**Liprin-alpha (Liprin-alpha, isoform E), Drosophila melanogaster**

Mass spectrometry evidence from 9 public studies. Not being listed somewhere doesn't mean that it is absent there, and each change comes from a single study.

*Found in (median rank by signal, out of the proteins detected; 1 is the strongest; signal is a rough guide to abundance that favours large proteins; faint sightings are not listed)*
• head	#1300 of 5300 (3 studies, 1200 to 2200)
• S2R+ cells	#1600 of 4200 (1 study)
• prepupa	#2300 of 6900 (1 study)
• larva	#2100 of 5000 (1 study)
• testis	#3900 of 5700 (1 study)

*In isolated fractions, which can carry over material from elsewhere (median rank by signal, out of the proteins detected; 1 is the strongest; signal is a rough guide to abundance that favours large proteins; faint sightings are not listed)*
• brain, mitochondria	#510 of 2000 (1 study)

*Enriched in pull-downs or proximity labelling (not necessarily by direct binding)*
• anti-BRP immunoprecipitation vs IgG control [immunoprecipitates from synaptosome preparations of adult Drosophila melanogaster heads]: 36-fold (n=4)
• MIM-Emerald pull-down vs yw control pull-down [anti-GFP pull-downs from salivary glands of third instar Drosophila melanogaster larvae]: 4.1-fold (n=4)